== Gallus gallus Ankyrin repeat and MYND domain-containing protein 2 (ANKMY2) ==

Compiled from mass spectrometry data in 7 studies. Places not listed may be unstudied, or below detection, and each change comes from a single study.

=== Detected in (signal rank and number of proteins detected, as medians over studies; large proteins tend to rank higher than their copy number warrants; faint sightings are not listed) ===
• DT40 cells [#1300 of 5100 (2 studies, 1200 to 1500)]
• brain [#2200 of 6300 (1 study)]
• DF-1 cells (Gallus gallus with Infectious bursal disease virus) [#2000 of 2900 (1 study)]
• liver [#2700 of 5300 (1 study)]
• midbrain [#4000 of 5800 (1 study)]

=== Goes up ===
• chondrogenic micromass cultures from chicken embryonic limb bud chondroprogenitor cells | day 15 vs day 1 of chondrogenic culture | 2.5x (n=3)
• chondrogenic micromass cultures from chicken embryonic limb bud chondroprogenitor cells | day 6 vs day 1 of chondrogenic culture | 2.3x (n=3)